**Interleukin-6 versus vehicle in human HepG2 hepatoma cells at 6 hours**

HepG2 hepatoma cells were stimulated with interleukin-6 (IL-6) for 6 h and compared with cells given the DMSO vehicle. IL-6 activates STAT3, which drives transcription of acute-phase genes in hepatocytes, many of whose products are secreted.

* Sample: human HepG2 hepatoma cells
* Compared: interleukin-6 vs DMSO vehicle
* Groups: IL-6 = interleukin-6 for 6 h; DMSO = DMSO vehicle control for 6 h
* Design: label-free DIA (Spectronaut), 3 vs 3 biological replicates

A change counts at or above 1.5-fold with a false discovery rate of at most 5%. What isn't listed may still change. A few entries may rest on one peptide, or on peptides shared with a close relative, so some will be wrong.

Of 7668 proteins compared, 1 was higher and none lower in “IL-6” than in “DMSO”.

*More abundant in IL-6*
gene	accession	protein	factor	replicates_agreeing	q
SERPINA3	P01011	Alpha-1-antichymotrypsin	2.9x	3/3	0.007

Alpha-1-antichymotrypsin (SERPINA3), a classic IL-6-inducible acute-phase protein, rose 2.9-fold and was the one protein that passed the test. At this early time point most induced secretory proteins may not yet accumulate within the cells.